Gas2 (Growth arrest-specific protein 2) in Mus musculus

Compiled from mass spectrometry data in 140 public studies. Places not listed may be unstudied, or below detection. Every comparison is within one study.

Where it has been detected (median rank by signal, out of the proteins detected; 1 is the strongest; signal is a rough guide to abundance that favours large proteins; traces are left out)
- fibroblasts  rank 890 of 7900 (1 study)
- kidney tubules  rank 800 of 6100 (2 studies, 740 to 870)
- kidney  rank 930 of 5100 (26 studies, middle half 760 to 1000)
- kidney cortex  rank 600 of 1700 (2 studies, 540 to 660)
- cochlea  rank 530 of 1300 (1 study)
- NIH-3T3 cells  rank 1500 of 4900 (5 studies, 47 to 2900)
- abscess interface (Mus musculus with Staphylococcus aureus)  rank 1100 of 2200 (1 study)
- dentate gyrus  rank 1700 of 4700 (1 study)
- muscle  rank 1500 of 3500 (1 study)
- glomerulus  rank 1900 of 5100 (4 studies, 1100 to 2500)
- liver  rank 2000 of 5300 (60 studies, middle half 1800 to 2500)
- tail tendon  rank 1500 of 2300 (1 study)
- embryo head  rank 2700 of 7400 (1 study)
- primary hepatocytes  rank 2400 of 4900 (2 studies, 2000 to 2800)
- embryonic fibroblasts  rank 2800 of 6500 (12 studies, middle half 2000 to 3400)
- hepatocytes  rank 2900 of 7100 (2 studies, 2600 to 3200)
- glomeruli  rank 3600 of 9700 (1 study)
- kidney glomerulus  rank 3800 of 8800 (1 study)
- tenocytes  rank 3300 of 6200 (1 study)
- calvarial osteoblasts  rank 2900 of 4800 (1 study)
- pancreatic islets  rank 3600 of 7200 (4 studies, 400 to 4700)
- striatum  rank 4000 of 7700 (2 studies, 3800 to 4200)
- brain  rank 4100 of 7600 (5 studies, 200 to 5700)
- MIN6 cells  rank 4300 of 8300 (1 study)
- midbrain  rank 3500 of 5100 (1 study)
- sciatic nerve  rank 4400 of 7100 (2 studies, 3900 to 4800)
- Th17 cells  rank 4100 of 6000 (1 study)
- thalamus  rank 5600 of 8800 (1 study)

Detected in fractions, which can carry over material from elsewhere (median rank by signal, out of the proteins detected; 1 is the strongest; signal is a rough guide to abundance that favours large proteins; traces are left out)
- kidney, integral membranes  rank 470 of 1700 (1 study)
- kidney, nuclear extract  rank 1600 of 7200 (1 study)
- liver, cytoplasm  rank 2000 of 6600 (1 study)

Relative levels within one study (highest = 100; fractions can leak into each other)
- kidney 100, liver 37, brain 34
- kidney 100, liver 34, brain 16
- kidney 100, liver 21, brain 4
- tectum 100, striatum 61, septum 57, olfactory bulb 51, down to cerebellum 27

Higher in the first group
- 4 weeks vs 1 week of age, in brain of C57BL/6J mice: quantified only in 4 weeks (n=9)
- T-cadherin siRNA vs control siRNA, in C2C12 mouse myotubes: 1.6x (n=4)
- 6-AN/Cys@ZIF-8 (24 h) vs untreated, in mouse Hepa1-6 hepatoma cells: 2.1x (n=4)
- 4 weeks vs 1 week of age, in kidney of C57BL/6J mice: 2.1x (n=10)
- NPLC0393 vs no NPLC0393, both with CCl4, in liver of male C57BL/6 mice: 1.7x (n=3)
- hepatocyte Tsc1 knockout vs wild type, in livers of adult female mice after 24 h fasting: 2.3x (n=4)
- hepatocyte Tsc1 knockout with RagA GTP vs wild type, in livers of adult female mice after 24 h fasting: 2.6x (n=4)
- long-acting glucagon analogue vs vehicle, chow diet, in liver of mice: 3.5x (n=4)
- 450 mOsm/l medium vs 350 mOsm/l control, both at 37 °C, in quiescent primary lung fibroblasts from mice, grown to confluence in culture: 1.3x (n=2)

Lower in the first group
- Compound 27 Elovl1 inhibitor (5 days) vs vehicle, in cytoplasmic fraction of bone marrow cells from INR leukemic mice co-cultured with bone marrow endothelial cells: 2.1x (n=3)
- FOXK1 overexpression vs empty vector, both activated with CD3/CD28 for 48 h, in primary CD4+ T cells from mice transduced with a Foxk1 vector vs primary CD4+ T cells from mice transduced with an empty vector: 2.4x (n=4)
- neonatal vs normal-hearing adult, in cochleae of male BALB/c mice vs cochleae of adult male BALB/c mice: 6.2x (n=3)
- unilateral ureteral obstruction vs sham operation, in kidney of adult mice: 31x (n=5)
- DEN-induced tumor vs saline-treated liver, in mitochondria isolated from liver of adult C3H/HeJ mice: 7.5x (n=8)
- DEN-induced tumor vs nontumor tissue of DEN-treated mice, in mitochondria isolated from liver of adult C3H/HeJ mice: 5.1x (n=9)
- high-fat diet vs chow diet, both vehicle-treated, in liver tissue of adult male C57BL/6N mice on a high-fat diet vs liver tissue of adult male C57BL/6N mice on a chow diet: 1.7x (n=3)
- IMT vs vehicle, both on a chow diet, in ultrapure mitochondria isolated from liver of adult male C57BL/6N mice on a chow diet: 2.4x (n=3)
- advanced NASH (fibrotic) vs normal, in liver of mice: 1.6x (n=8)
- liver-specific Lonp1 knockout vs wild type, in liver of mice: 3.2x (n=3)
- beta-cell Vps41 knockout vs floxed control, in pancreatic islets of female mice: 3.3x (n=3)

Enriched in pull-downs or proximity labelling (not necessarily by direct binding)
- RACK2 pull-down vs beads without RACK2, in pull-downs with avidin beads from mouse liver lysate: 4.5x (n=2)

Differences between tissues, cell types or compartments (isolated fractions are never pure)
- dorsal spinal cord vs dorsal root ganglia, in Mus musculus: 2.1x higher (n=6)
- kidney vs brain, in Mus musculus: 2.9x higher (n=2)
- kidney vs brain, in Mus musculus: 6x higher (n=2)
- kidney vs liver, ZT4, in Mus musculus nuclear extract: 5.4x higher (n=3)
- kidney vs liver, ZT7, in Mus musculus nuclear extract: 6x higher (n=3)
- kidney vs liver, ZT10, in Mus musculus nuclear extract: 4.1x higher (n=3)
- liver vs brain, in Mus musculus: 2.1x higher (n=2)

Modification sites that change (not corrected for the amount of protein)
- S188 phosphorylation (P11862): HBSS starvation (1 h) vs fed DMEM, in ULK1-re-expressing cells, in ULK1/ULK2 double knockout mouse embryonic fibroblasts: 2.7x lower (n=5)